Title: PSMD14 (MPN domain-containing protein), Felis catus

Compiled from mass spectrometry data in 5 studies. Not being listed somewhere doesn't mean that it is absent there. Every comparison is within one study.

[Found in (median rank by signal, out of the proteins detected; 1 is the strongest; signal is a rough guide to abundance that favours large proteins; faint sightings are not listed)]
- oocytes  no. 920 of 3200 (1 study)
- brain  no. 660 of 1300 (1 study)
- renal cortex  no. 930 of 2600 (1 study)
- skeletal muscle  no. 850 of 2100 (1 study)
- blood serum  no. 880 of 1600 (1 study)
- renal medulla  no. 1300 of 2400 (1 study)